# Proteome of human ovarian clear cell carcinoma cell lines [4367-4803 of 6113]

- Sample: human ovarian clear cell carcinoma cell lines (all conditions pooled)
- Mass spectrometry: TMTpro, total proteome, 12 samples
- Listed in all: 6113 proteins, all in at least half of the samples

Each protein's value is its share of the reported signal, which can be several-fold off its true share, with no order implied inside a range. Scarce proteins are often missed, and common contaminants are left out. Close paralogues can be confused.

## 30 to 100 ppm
ABCA3 (Phospholipid-transporting ATPase ABCA3) [Q99758]; ABCB10 (ATP-binding cassette sub-family B member 10, mitochondrial) [Q9NRK6]; ABLIM1 (Actin-binding LIM protein 1) [O14639]; ABT1 (Activator of basal transcription 1) [Q9ULW3]; ACADS (Short-chain specific acyl-CoA dehydrogenase, mitochondrial) [P16219]; ACOX3 (Peroxisomal acyl-coenzyme A oxidase 3) [O15254]; ACSF2 (Medium-chain acyl-CoA ligase ACSF2, mitochondrial) [Q96CM8]; ACTR1B (Beta-centractin) [P42025]; ACTR6 (Actin-related protein 6) [Q9GZN1]; AGAP3 (Arf-GAP with GTPase, ANK repeat and PH domain-containing protein 3) [Q96P47]; AGO1 (Protein argonaute-1) [Q9UL18]; AGPAT5 (1-acyl-sn-glycerol-3-phosphate acyltransferase epsilon) [Q9NUQ2]; AIRIM (AFG2-interacting ribosome maturation factor) [Q9NX04]; ALG11 (GDP-Man:Man(3)GlcNAc(2)-PP-Dol alpha-1,2-mannosyltransferase) [Q2TAA5]; ANKRD11 (Ankyrin repeat domain-containing protein 11) [Q6UB99]; ANO10 (Anoctamin-10) [Q9NW15]; APOBEC3B (DNA dC->dU-editing enzyme APOBEC-3B) [Q9UH17]; APOOL (MICOS complex subunit MIC27) [Q6UXV4]; ARHGEF10 (Rho guanine nucleotide exchange factor 10) [O15013]; ARHGEF40 (Rho guanine nucleotide exchange factor 40) [Q8TER5]; ARID1B (AT-rich interactive domain-containing protein 1B) [Q8NFD5]; ARK2N (Protein ARK2N) [Q96B23]; ARL5B (ADP-ribosylation factor-like protein 5B) [Q96KC2]; ARL6IP1 (ADP-ribosylation factor-like protein 6-interacting protein 1) [Q15041]; ARMC9 (LisH domain-containing protein ARMC9) [Q7Z3E5]; ARRB2 (Beta-arrestin-2) [P32121]; ASF1B (Histone chaperone ASF1B) [Q9NVP2]; ATG101 (Autophagy-related protein 101) [Q9BSB4]; ATPAF1 (ATP synthase mitochondrial F1 complex assembly factor 1) [Q5TC12]; ATXN3 (Ataxin-3) [P54252].
AUH (Methylglutaconyl-CoA hydratase, mitochondrial) [Q13825]; AURKB (Aurora kinase B) [Q96GD4]; AVL9 (Late secretory pathway protein AVL9 homolog) [Q8NBF6]; BACC1 (BPTF-associated chromatin complex component 1) [Q8IXM2]; BAG4 (BAG family molecular chaperone regulator 4) [O95429]; BAK1 (Bcl-2 homologous antagonist/killer) [Q16611]; BANP (Protein BANP) [Q8N9N5]; BCAP29 (B-cell receptor-associated protein 29) [Q9UHQ4]; BCS1L (Mitochondrial chaperone BCS1) [Q9Y276]; BET1L (BET1-like protein) [Q9NYM9]; BIN3 (Bridging integrator 3) [Q9NQY0]; BIRC2 (Baculoviral IAP repeat-containing protein 2) [Q13490]; BOD1 (Biorientation of chromosomes in cell division protein 1) [Q96IK1]; BRI3BP (BRI3-binding protein) [Q8WY22]; C17orf75 (Protein Njmu-R1) [Q9HAS0]; C18orf32 (UPF0729 protein C18orf32) [Q8TCD1]; C8orf33 (UPF0488 protein C8orf33) [Q9H7E9]; CAAP1 (Caspase activity and apoptosis inhibitor 1) [Q9H8G2]; CARHSP1 (Calcium-regulated heat-stable protein 1) [Q9Y2V2]; CASC3 (Protein CASC3) [O15234]; CASP9 (Caspase-9) [P55211]; CAV2 (Caveolin-2) [P51636]; CBX4 (E3 SUMO-protein ligase CBX4) [O00257]; CCNK (Cyclin-K) [O75909]; CD320 (CD320 antigen) [Q9NPF0]; CDC20 (Cell division cycle protein 20 homolog) [Q12834]; CDK5RAP1 (Mitochondrial tRNA methylthiotransferase CDK5RAP1) [Q96SZ6]; CDYL (Chromodomain Y-like protein) [Q9Y232]; CEP44 (Centrosomal protein of 44 kDa) [Q9C0F1]; CEP76 (Centrosomal protein of 76 kDa) [Q8TAP6].
CEP85 (Centrosomal protein of 85 kDa) [Q6P2H3]; CERS5 (Ceramide synthase 5) [Q8N5B7]; CFAP20 (Cilia- and flagella-associated protein 20) [Q9Y6A4]; CHCHD6 (MICOS complex subunit MIC25) [Q9BRQ6]; CLCN3 (H(+)/Cl(-) exchange transporter 3) [P51790]; CLCN5 (H(+)/Cl(-) exchange transporter 5) [P51795]; CLCN7 (H(+)/Cl(-) exchange transporter 7) [P51798]; CLK3 (Dual specificity protein kinase CLK3) [P49761]; CNOT6 (CCR4-NOT transcription complex subunit 6) [Q9ULM6]; COA5 (Cytochrome c oxidase assembly factor 5) [Q86WW8]; COG6 (Conserved oligomeric Golgi complex subunit 6) [Q9Y2V7]; COL18A1 (Collagen alpha-1(XVIII) chain) [P39060]; COMMD2 (COMM domain-containing protein 2) [Q86X83]; COMMD4 (COMM domain-containing protein 4) [Q9H0A8]; COPZ1 (Coatomer subunit zeta-1) [P61923]; COX19 (Cytochrome c oxidase assembly protein COX19) [Q49B96]; COX20 (Cytochrome c oxidase assembly protein COX20, mitochondrial) [Q5RI15]; COX7A2 (Cytochrome c oxidase subunit 7A2, mitochondrial) [P14406]; CPVL (Probable serine carboxypeptidase CPVL) [Q9H3G5]; CTNNBIP1 (Beta-catenin-interacting protein 1) [Q9NSA3]; CTU2 (Cytoplasmic tRNA 2-thiolation protein 2) [Q2VPK5]; CUL7 (Cullin-7) [Q14999]; CWC25 (Pre-mRNA-splicing factor CWC25 homolog) [Q9NXE8]; CXXC1 (CXXC-type zinc finger protein 1) [Q9P0U4]; CYP4F11 (Cytochrome P450 4F11) [Q9HBI6]; CYTH1 (Cytohesin-1) [Q15438]; DCUN1D4 (DCN1-like protein 4) [Q92564]; DDT (D-dopachrome decarboxylase) [P30046]; DERL1 (Derlin-1) [Q9BUN8]; DGCR8 (Microprocessor complex subunit DGCR8) [Q8WYQ5].
DHX34 (Probable ATP-dependent RNA helicase DHX34) [Q14147]; DLG5 (Disks large homolog 5) [Q8TDM6]; DMXL1 (DmX-like protein 1) [Q9Y485]; DNA2 (DNA replication ATP-dependent helicase/nuclease DNA2) [P51530]; DNAJC5 (DnaJ homolog subfamily C member 5) [Q9H3Z4]; DNPH1 (5-hydroxymethyl-dUMP N-hydrolase) [O43598]; DPAGT1 (UDP-N-acetylglucosamine--dolichyl-phosphate N-acetylglucosaminephosphotransferase) [Q9H3H5]; DPH1 (2-(3-amino-3-carboxypropyl)histidine synthase subunit 1) [Q9BZG8]; DPH5 (Diphthine methyl ester synthase) [Q9H2P9]; DPH6 (Diphthine--ammonia ligase) [Q7L8W6]; DROSHA (Ribonuclease 3) [Q9NRR4]; EEF2K (Eukaryotic elongation factor 2 kinase) [O00418]; EI24 (Etoposide-induced protein 2.4 homolog) [O14681]; ELF1 (ETS-related transcription factor Elf-1) [P32519]; EMC10 (ER membrane protein complex subunit 10) [Q5UCC4]; EMC3 (ER membrane protein complex subunit 3) [Q9P0I2]; EMC7 (Endoplasmic reticulum membrane protein complex subunit 7) [Q9NPA0]; EML3 (Echinoderm microtubule-associated protein-like 3) [Q32P44]; EMSY (BRCA2-interacting transcriptional repressor EMSY) [Q7Z589]; ERBB2 (Receptor tyrosine-protein kinase erbB-2) [P04626]; ERICH1 (Glutamate-rich protein 1) [Q86X53]; ETV6 (Transcription factor ETV6) [P41212]; EVI5 (Ecotropic viral integration site 5 protein homolog) [O60447]; EXOC6 (Exocyst complex component 6) [Q8TAG9]; EXOSC5 (Exosome complex component RRP46) [Q9NQT4]; EZH2 (Histone-lysine N-methyltransferase EZH2) [Q15910]; FAM120B (Constitutive coactivator of peroxisome proliferator-activated receptor gamma) [Q96EK7]; FAM177A1 (Protein FAM177A1) [Q8N128]; FAM210A (Protein FAM210A) [Q96ND0]; FBXO17 (F-box only protein 17) [Q96EF6].
FCSK (L-fucose kinase) [Q8N0W3]; FRMD4A (FERM domain-containing protein 4A) [Q9P2Q2]; GALNS (N-acetylgalactosamine-6-sulfatase) [P34059]; GALNT11 (Polypeptide N-acetylgalactosaminyltransferase 11) [Q8NCW6]; GAN (Gigaxonin) [Q9H2C0]; GATC (Glutamyl-tRNA(Gln) amidotransferase subunit C, mitochondrial) [O43716]; GCSH (Glycine cleavage system H protein, mitochondrial) [P23434]; GFER (FAD-linked sulfhydryl oxidase ALR) [P55789]; GLE1 (mRNA export factor GLE1) [Q53GS7]; GLRX (Glutaredoxin-1) [P35754]; GNB1L (Guanine nucleotide-binding protein subunit beta-like protein 1) [Q9BYB4]; GNB2 (Guanine nucleotide-binding protein G(I)/G(S)/G(T) subunit beta-2) [P62879]; GNG11 (Guanine nucleotide-binding protein G(I)/G(S)/G(O) subunit gamma-11) [P61952]; GOLGA1 (Golgin subfamily A member 1) [Q92805]; GPT2 (Alanine aminotransferase 2) [Q8TD30]; GPX7 (Glutathione peroxidase 7) [Q96SL4]; GTF2A2 (Transcription initiation factor IIA subunit 2) [P52657]; GTPBP6 (Putative GTP-binding protein 6) [O43824]; H2AC20 (Histone H2A type 2-C) [Q16777]; HAUS4 (HAUS augmin-like complex subunit 4) [Q9H6D7]; HDAC6 (Protein deacetylase HDAC6) [Q9UBN7]; HDAC7 (Histone deacetylase 7) [Q8WUI4]; HDHD3 (Haloacid dehalogenase-like hydrolase domain-containing protein 3) [Q9BSH5]; HECTD3 (E3 ubiquitin-protein ligase HECTD3) [Q5T447]; HERC5 (E3 ISG15--protein ligase HERC5) [Q9UII4]; HLA-B (HLA class I histocompatibility antigen, B alpha chain) [P01889]; HLA-C (HLA class I histocompatibility antigen, C alpha chain) [P10321]; HLA-E (HLA class I histocompatibility antigen, alpha chain E) [P13747]; HMG20A (High mobility group protein 20A) [Q9NP66]; HSD17B8 ((3R)-3-hydroxyacyl-CoA dehydrogenase) [Q92506].
HSPA13 (Heat shock 70 kDa protein 13) [P48723]; IAH1 (Isoamyl acetate-hydrolyzing esterase 1 homolog) [Q2TAA2]; IFIT5 (Interferon-induced protein with tetratricopeptide repeats 5) [Q13325]; IFT27 (Intraflagellar transport protein 27 homolog) [Q9BW83]; IFT81 (Intraflagellar transport protein 81 homolog) [Q8WYA0]; ING1 (Inhibitor of growth protein 1) [Q9UK53]; INTS14 (Integrator complex subunit 14) [Q96SY0]; ISG15 (Ubiquitin-like protein ISG15) [P05161]; ITGB5 (Integrin beta-5) [P18084]; KATNA1 (Katanin p60 ATPase-containing subunit A1) [O75449]; KCT2 (Keratinocyte-associated transmembrane protein 2) [Q8NC54]; KCTD1 (BTB/POZ domain-containing protein KCTD1) [Q719H9]; KIAA0319L (Dyslexia-associated protein KIAA0319-like protein) [Q8IZA0]; KIAA2013 (Uncharacterized protein KIAA2013) [Q8IYS2]; KIFAP3 (Kinesin-associated protein 3) [Q92845]; KLF16 (Krueppel-like factor 16) [Q9BXK1]; KLHL14 (Kelch-like protein 14) [Q9P2G3]; KLHL7 (Kelch-like protein 7) [Q8IXQ5]; LAMB2 (Laminin subunit beta-2) [P55268]; LAMTOR1 (Ragulator complex protein LAMTOR1) [Q6IAA8]; LGALS8 (Galectin-8) [O00214]; LIN52 (Protein lin-52 homolog) [Q52LA3]; LIN9 (Protein lin-9 homolog) [Q5TKA1]; LLPH (Protein LLP homolog) [Q9BRT6]; LPGAT1 (Acyl-CoA:lysophosphatidylglycerol acyltransferase 1) [Q92604]; LRRC42 (Leucine-rich repeat-containing protein 42) [Q9Y546]; LSM14B (Protein LSM14 homolog B) [Q9BX40]; LSM3 (U6 snRNA-associated Sm-like protein LSm3) [P62310]; LSM5 (U6 snRNA-associated Sm-like protein LSm5) [Q9Y4Y9]; MACO1 (Macoilin) [Q8N5G2].
MAP3K7 (Mitogen-activated protein kinase kinase kinase 7) [O43318]; MAPK4 (Mitogen-activated protein kinase 4) [P31152]; MAPK8 (Mitogen-activated protein kinase 8) [P45983]; MARCHF5 (E3 ubiquitin-protein ligase MARCHF5) [Q9NX47]; MARS2 (Methionine--tRNA ligase, mitochondrial) [Q96GW9]; MBD2 (Methyl-CpG-binding domain protein 2) [Q9UBB5]; MED10 (Mediator of RNA polymerase II transcription subunit 10) [Q9BTT4]; MED13L (Mediator of RNA polymerase II transcription subunit 13-like) [Q71F56]; MED20 (Mediator of RNA polymerase II transcription subunit 20) [Q9H944]; MED24 (Mediator of RNA polymerase II transcription subunit 24) [O75448]; MED28 (Mediator of RNA polymerase II transcription subunit 28) [Q9H204]; MED9 (Mediator of RNA polymerase II transcription subunit 9) [Q9NWA0]; METTL1 (tRNA (guanine-N(7)-)-methyltransferase) [Q9UBP6]; METTL16 (RNA N(6)-adenosine-methyltransferase METTL16) [Q86W50]; METTL17 (Ribosome assembly protein METTL17, mitochondrial) [Q9H7H0]; MGAT4B (Alpha-1,3-mannosyl-glycoprotein 4-beta-N-acetylglucosaminyltransferase B) [Q9UQ53]; MIEF1 (Mitochondrial ribosome and complex I assembly factor AltMIEF1) [L0R8F8]; MIOS (GATOR2 complex protein MIOS) [Q9NXC5]; MLF2 (Myeloid leukemia factor 2) [Q15773]; MLLT1 (Protein ENL) [Q03111]; MMAB (Corrinoid adenosyltransferase MMAB) [Q96EY8]; MND1 (Meiotic nuclear division protein 1 homolog) [Q9BWT6]; MOB3A (MOB kinase activator 3A) [Q96BX8]; MOCS2 (Molybdopterin synthase catalytic subunit) [O96007]; MOSPD2 (Motile sperm domain-containing protein 2) [Q8NHP6]; MPC1 (Mitochondrial pyruvate carrier 1) [Q9Y5U8]; MRPL14 (Large ribosomal subunit protein uL14m) [Q6P1L8]; MRPL20 (Large ribosomal subunit protein bL20m) [Q9BYC9]; MRPL27 (Large ribosomal subunit protein bL27m) [Q9P0M9]; MRPL46 (Large ribosomal subunit protein mL46) [Q9H2W6].
MRPL50 (Large ribosomal subunit protein mL50) [Q8N5N7]; MRPL57 (Large ribosomal subunit protein mL63) [Q9BQC6]; MRPS18B (Small ribosomal subunit protein mS40) [Q9Y676]; MRPS33 (Small ribosomal subunit protein mS33) [Q9Y291]; MSRB2 (Methionine-R-sulfoxide reductase B2, mitochondrial) [Q9Y3D2]; MT-CO2 (Cytochrome c oxidase subunit 2) [P00403]; MTA3 (Metastasis-associated protein MTA3) [Q9BTC8]; MTF2 (Metal-response element-binding transcription factor 2) [Q9Y483]; MTMR10 (Myotubularin-related protein 10) [Q9NXD2]; MVK (Mevalonate kinase) [Q03426]; MYL6B (Myosin light chain 6B) [P14649]; MYO5A (Unconventional myosin-Va) [Q9Y4I1]; MYSM1 (Deubiquitinase MYSM1) [Q5VVJ2]; NBEAL2 (Neurobeachin-like protein 2) [Q6ZNJ1]; NCALD (Neurocalcin-delta) [P61601]; NDUFB4 (NADH dehydrogenase [ubiquinone] 1 beta subcomplex subunit 4) [O95168]; NDUFS4 (NADH dehydrogenase [ubiquinone] iron-sulfur protein 4, mitochondrial) [O43181]; NDUFS6 (NADH dehydrogenase [ubiquinone] iron-sulfur protein 6, mitochondrial) [O75380]; NEK3 (Serine/threonine-protein kinase Nek3) [P51956]; NEMP1 (Nuclear envelope integral membrane protein 1) [O14524]; NFIA (Nuclear factor 1 A-type) [Q12857]; NFIC (Nuclear factor 1 C-type) [P08651]; NFRKB (Nuclear factor related to kappa-B-binding protein) [Q6P4R8]; NFYB (Nuclear transcription factor Y subunit beta) [P25208]; NFYC (Nuclear transcription factor Y subunit gamma) [Q13952]; NISCH (Nischarin) [Q9Y2I1]; NKIRAS1 (NF-kappa-B inhibitor-interacting Ras-like protein 1) [Q9NYS0]; NOPCHAP1 (NOP protein chaperone 1) [Q8N5I9]; NSL1 (Kinetochore-associated protein NSL1 homolog) [Q96IY1]; NSMAF (Protein FAN) [Q92636].
NSMCE2 (E3 SUMO-protein ligase NSE2) [Q96MF7]; NSMCE4A (Non-structural maintenance of chromosomes element 4 homolog A) [Q9NXX6]; NT5C (5'(3')-deoxyribonucleotidase, cytosolic type) [Q8TCD5]; NUDT3 (Diphosphoinositol polyphosphate phosphohydrolase 1) [O95989]; NUP43 (Nucleoporin Nup43) [Q8NFH3]; OARD1 (ADP-ribose glycohydrolase OARD1) [Q9Y530]; OSBPL8 (Oxysterol-binding protein-related protein 8) [Q9BZF1]; OTUD7B (OTU domain-containing protein 7B) [Q6GQQ9]; OVCA2 (Esterase OVCA2) [Q8WZ82]; PAAF1 (Proteasomal ATPase-associated factor 1) [Q9BRP4]; PAIP2 (Polyadenylate-binding protein-interacting protein 2) [Q9BPZ3]; PARL (Presenilin-associated rhomboid-like protein, mitochondrial) [Q9H300]; PARP10 (Protein mono-ADP-ribosyltransferase PARP10) [Q53GL7]; PCYT2 (Ethanolamine-phosphate cytidylyltransferase) [Q99447]; PDCD2L (Programmed cell death protein 2-like) [Q9BRP1]; PET100 (Protein PET100 homolog, mitochondrial) [P0DJ07]; PHACTR2 (Phosphatase and actin regulator 2) [O75167]; PHLDA1 (Pleckstrin homology-like domain family A member 1) [Q8WV24]; PIGK (GPI-anchor transamidase) [Q92643]; PIK3CB (Phosphatidylinositol 4,5-bisphosphate 3-kinase catalytic subunit beta isoform) [P42338]; PIK3R2 (Phosphatidylinositol 3-kinase regulatory subunit beta) [O00459]; PKP3 (Plakophilin-3) [Q9Y446]; PLCH1 (1-phosphatidylinositol 4,5-bisphosphate phosphodiesterase eta-1) [Q4KWH8]; PLD2 (Phospholipase D2) [O14939]; PLGRKT (Plasminogen receptor (KT)) [Q9HBL7]; PLXND1 (Plexin-D1) [Q9Y4D7]; POLE2 (DNA polymerase epsilon subunit 2) [P56282]; POLE4 (DNA polymerase epsilon subunit 4) [Q9NR33]; POLR2D (DNA-directed RNA polymerase II subunit RPB4) [O15514]; POLR3A (DNA-directed RNA polymerase III subunit RPC1) [O14802].
POMK (Protein O-mannose kinase) [Q9H5K3]; POP4 (Ribonuclease P protein subunit p29) [O95707]; POP7 (Ribonuclease P protein subunit p20) [O75817]; PPP1CC (Serine/threonine-protein phosphatase PP1-gamma catalytic subunit) [P36873]; PPP1R37 (Protein phosphatase 1 regulatory subunit 37) [O75864]; PPP2CA (Serine/threonine-protein phosphatase 2A catalytic subunit alpha isoform) [P67775]; PPP2CB (Serine/threonine-protein phosphatase 2A catalytic subunit beta isoform) [P62714]; PPP6R2 (Serine/threonine-protein phosphatase 6 regulatory subunit 2) [O75170]; PSMG4 (Proteasome assembly chaperone 4) [Q5JS54]; PTAR1 (Protein prenyltransferase alpha subunit repeat-containing protein 1) [Q7Z6K3]; PTPN14 (Tyrosine-protein phosphatase non-receptor type 14) [Q15678]; PTRH1 (Peptidyl-tRNA hydrolase) [Q86Y79]; PTS (6-pyruvoyl tetrahydrobiopterin synthase) [Q03393]; PURA (Transcriptional activator protein Pur-alpha) [Q00577]; PXMP2 (Peroxisomal membrane protein 2) [Q9NR77]; QPCTL (Glutaminyl-peptide cyclotransferase-like protein) [Q9NXS2]; RAB11FIP2 (Rab11 family-interacting protein 2) [Q7L804]; RAB11FIP5 (Rab11 family-interacting protein 5) [Q9BXF6]; RAB12 (Ras-related protein Rab-12) [Q6IQ22]; RAB27A (Ras-related protein Rab-27A) [P51159]; RAB29 (Ras-related protein Rab-7L1) [O14966]; RAB3IP (Rab-3A-interacting protein) [Q96QF0]; RABAC1 (Prenylated Rab acceptor protein 1) [Q9UI14]; RABL2B (Rab-like protein 2B) [Q9UNT1]; RBFOX2 (RNA binding protein fox-1 homolog 2) [O43251]; RBIS (Ribosomal biogenesis factor) [Q8N0T1]; RBM15B (Putative RNA-binding protein 15B) [Q8NDT2]; RBM45 (RNA-binding protein 45) [Q8IUH3]; RBMX2 (RNA-binding motif protein, X-linked 2) [Q9Y388]; RECQL5 (ATP-dependent DNA helicase Q5) [O94762].
REEP3 (Receptor expression-enhancing protein 3) [Q6NUK4]; REEP4 (Receptor expression-enhancing protein 4) [Q9H6H4]; REXO4 (RNA exonuclease 4) [Q9GZR2]; RFTN1 (Raftlin) [Q14699]; RHOT1 (Mitochondrial Rho GTPase 1) [Q8IXI2]; RNF123 (E3 ubiquitin-protein ligase RNF123) [Q5XPI4]; RNF149 (E3 ubiquitin-protein ligase RNF149) [Q8NC42]; RNF181 (E3 ubiquitin-protein ligase RNF181) [Q9P0P0]; RNF31 (E3 ubiquitin-protein ligase RNF31) [Q96EP0]; RNF5 (E3 ubiquitin-protein ligase RNF5) [Q99942]; RNGTT (mRNA-capping enzyme) [O60942]; RPF1 (Ribosome production factor 1) [Q9H9Y2]; RPS27 (Small ribosomal subunit protein eS27) [P42677]; RRP36 (Ribosomal RNA processing protein 36 homolog) [Q96EU6]; RTL8C (Retrotransposon Gag-like protein 8C) [A6ZKI3]; RTN2 (Reticulon-2) [O75298]; RUSF1 (RUS family member 1) [Q96GQ5]; SAMD4B (Protein Smaug homolog 2) [Q5PRF9]; SAR1B (Small COPII coat GTPase SAR1B) [Q9Y6B6]; SAV1 (Protein salvador homolog 1) [Q9H4B6]; SCAMP2 (Secretory carrier-associated membrane protein 2) [O15127]; SCFD2 (Sec1 family domain-containing protein 2) [Q8WU76]; SDHAF4 (Succinate dehydrogenase assembly factor 4, mitochondrial) [Q5VUM1]; SDR39U1 (Epimerase family protein SDR39U1) [Q9NRG7]; SEC14L2 (SEC14-like protein 2) [O76054]; SEC61B (Protein transport protein Sec61 subunit beta) [P60468]; SEMA4B (Semaphorin-4B) [Q9NPR2]; SH3BP4 (SH3 domain-binding protein 4) [Q9P0V3]; SLC12A6 (Solute carrier family 12 member 6) [Q9UHW9]; SLC25A4 (ADP/ATP translocase 1) [P12235].
SLC27A1 (Long-chain fatty acid transport protein 1) [Q6PCB7]; SLC29A1 (Equilibrative nucleoside transporter 1) [Q99808]; SLC67A1 (Solute carrier family 67 member A1) [Q96BI1]; SLC7A11 (Cystine/glutamate transporter) [Q9UPY5]; SMAD3 (Mothers against decapentaplegic homolog 3) [P84022]; SMARCD1 (SWI/SNF-related matrix-associated actin-dependent regulator of chromatin subfamily D member 1) [Q96GM5]; SMG5 (Nonsense-mediated mRNA decay factor SMG5) [Q9UPR3]; SMN1 (Survival motor neuron protein) [Q16637]; SNAP47 (Synaptosomal-associated protein 47) [Q5SQN1]; SNAPIN (SNARE-associated protein Snapin) [O95295]; SNRPE (Small nuclear ribonucleoprotein E) [P62304]; SNX18 (Sorting nexin-18) [Q96RF0]; SPAG1 (Sperm-associated antigen 1) [Q07617]; SRGAP1 (SLIT-ROBO Rho GTPase-activating protein 1) [Q7Z6B7]; SRP19 (Signal recognition particle 19 kDa protein) [P09132]; SS18 (Protein SSXT) [Q15532]; STAG1 (Cohesin subunit SA-1) [Q8WVM7]; STK38L (Serine/threonine-protein kinase 38-like) [Q9Y2H1]; SULF2 (Extracellular sulfatase Sulf-2) [Q8IWU5]; SUPT4H1 (Transcription elongation factor SPT4) [P63272]; TAB2 (TGF-beta-activated kinase 1 and MAP3K7-binding protein 2) [Q9NYJ8]; TACO1 (Translational activator of cytochrome c oxidase 1) [Q9BSH4]; TAF9 (Transcription initiation factor TFIID subunit 9) [Q16594]; TBCEL (Tubulin-specific chaperone cofactor E-like protein) [Q5QJ74]; TBL1X (F-box-like/WD repeat-containing protein TBL1X) [O60907]; TENT4B (Terminal nucleotidyltransferase 4B) [Q8NDF8]; TFB1M (Dimethyladenosine transferase 1, mitochondrial) [Q8WVM0]; TFE3 (Transcription factor E3) [P19532]; TFPI2 (Tissue factor pathway inhibitor 2) [P48307]; TGIF1 (Homeobox protein TGIF1) [Q15583].
TIMELESS (Protein timeless homolog) [Q9UNS1]; TIMM21 (Mitochondrial import inner membrane translocase subunit Tim21) [Q9BVV7]; TIMP1 (Metalloproteinase inhibitor 1) [P01033]; TIPIN (TIMELESS-interacting protein) [Q9BVW5]; TLE3 (Transducin-like enhancer protein 3) [Q04726]; TLN2 (Talin-2) [Q9Y4G6]; TMED8 (Protein TMED8) [Q6PL24]; TMEM126A (Transmembrane protein 126A) [Q9H061]; TMEM165 (Putative divalent cation/proton antiporter TMEM165) [Q9HC07]; TMEM179B (Transmembrane protein 179B) [Q7Z7N9]; TMEM201 (Transmembrane protein 201) [Q5SNT2]; TMEM230 (Transmembrane protein 230) [Q96A57]; TMEM237 (Transmembrane protein 237) [Q96Q45]; TMEM68 (DGAT1/2-independent enzyme synthesizing storage lipids) [Q96MH6]; TMSB15B (Thymosin beta-15B) [P0CG35]; TNRC18 (Trinucleotide repeat-containing gene 18 protein) [O15417]; TOM1L2 (TOM1-like protein 2) [Q6ZVM7]; TOMM20 (Mitochondrial import receptor subunit TOM20 homolog) [Q15388]; TOMM5 (Mitochondrial import receptor subunit TOM5 homolog) [Q8N4H5]; TRAPPC6B (Trafficking protein particle complex subunit 6B) [Q86SZ2]; TRIM27 (Zinc finger protein RFP) [P14373]; TRMT11 (tRNA (guanine(10)-N(2))-methyltransferase TRMT11) [Q7Z4G4]; TRMT13 (tRNA:m(4)X modification enzyme TRM13 homolog) [Q9NUP7]; TRNAU1AP (tRNA selenocysteine 1-associated protein 1) [Q9NX07]; TRPT1 (tRNA 2'-phosphotransferase 1) [Q86TN4]; TSEN34 (tRNA-splicing endonuclease subunit Sen34) [Q9BSV6]; TTC13 (Tetratricopeptide repeat protein 13) [Q8NBP0]; TTC19 (Tetratricopeptide repeat protein 19, mitochondrial) [Q6DKK2]; TTC21B (Tetratricopeptide repeat protein 21B) [Q7Z4L5]; TTC33 (Tetratricopeptide repeat protein 33) [Q6PID6].
TTC9C (Tetratricopeptide repeat protein 9C) [Q8N5M4]; TUSC3 (Dolichyl-diphosphooligosaccharide--protein glycosyltransferase subunit TUSC3) [Q13454]; TUT4 (Terminal uridylyltransferase 4) [Q5TAX3]; TWSG1 (Twisted gastrulation protein homolog 1) [Q9GZX9]; TXN2 (Thioredoxin, mitochondrial) [Q99757]; TXNL4A (Thioredoxin-like protein 4A) [P83876]; TYW5 (tRNA wybutosine-synthesizing protein 5) [A2RUC4]; UBAC1 (Ubiquitin-associated domain-containing protein 1) [Q9BSL1]; UBAP1 (Ubiquitin-associated protein 1) [Q9NZ09]; UBE2D2 (Ubiquitin-conjugating enzyme E2 D2) [P62837]; UBE2G2 (Ubiquitin-conjugating enzyme E2 G2) [P60604]; UBIAD1 (UbiA prenyltransferase domain-containing protein 1) [Q9Y5Z9]; UBR3 (E3 ubiquitin-protein ligase UBR3) [Q6ZT12]; UNC93B1 (Protein unc-93 homolog B1) [Q9H1C4]; UQCRH (Cytochrome b-c1 complex subunit 6, mitochondrial) [P07919]; USP32 (Ubiquitin carboxyl-terminal hydrolase 32) [Q8NFA0]; USP4 (Ubiquitin carboxyl-terminal hydrolase 4) [Q13107]; UXS1 (UDP-glucuronic acid decarboxylase 1) [Q8NBZ7]; VEZF1 (Vascular endothelial zinc finger 1) [Q14119]; VPS41 (Vacuolar protein sorting-associated protein 41 homolog) [P49754]; VPS51 (Vacuolar protein sorting-associated protein 51 homolog) [Q9UID3]; VRK2 (Serine/threonine-protein kinase VRK2) [Q86Y07]; VTI1B (Vesicle transport through interaction with t-SNAREs homolog 1B) [Q9UEU0]; WASHC2A (WASH complex subunit 2A) [Q641Q2]; WASHC3 (WASH complex subunit 3) [Q9Y3C0]; WDR13 (WD repeat-containing protein 13) [Q9H1Z4]; WDR45 (WD repeat domain phosphoinositide-interacting protein 4) [Q9Y484]; WDR7 (WD repeat-containing protein 7) [Q9Y4E6]; WLS (Protein wntless homolog) [Q5T9L3]; WWTR1 (WW domain-containing transcription regulator protein 1) [Q9GZV5].
XYLB (Xylulose kinase) [O75191]; ZBTB8OS (Protein archease) [Q8IWT0]; ZCCHC17 (Zinc finger CCHC domain-containing protein 17) [Q9NP64]; ZDHHC17 (Palmitoyltransferase ZDHHC17) [Q8IUH5]; ZFP36L1 (mRNA decay activator protein ZFP36L1) [Q07352]; ZFP91 (E3 ubiquitin-protein ligase ZFP91) [Q96JP5]; ZKSCAN1 (Zinc finger protein with KRAB and SCAN domains 1) [P17029]; ZNF143 (Zinc finger protein 143) [P52747]; ZNF146 (Zinc finger protein OZF) [Q15072]; ZNF22 (Zinc finger protein 22) [P17026]; ZNF384 (Zinc finger protein 384) [Q8TF68]; ZNF512 (Zinc finger protein 512) [Q96ME7]; ZNF592 (Zinc finger protein 592) [Q92610]; ZNF595 (Zinc finger protein 595) [Q8IYB9]; ZNF830 (Zinc finger protein 830) [Q96NB3]; ZWINT (Outer kinetochore KNL1 complex subunit ZWINT) [O95229]; ZZZ3 (ZZ-type zinc finger-containing protein 3) [Q8IYH5].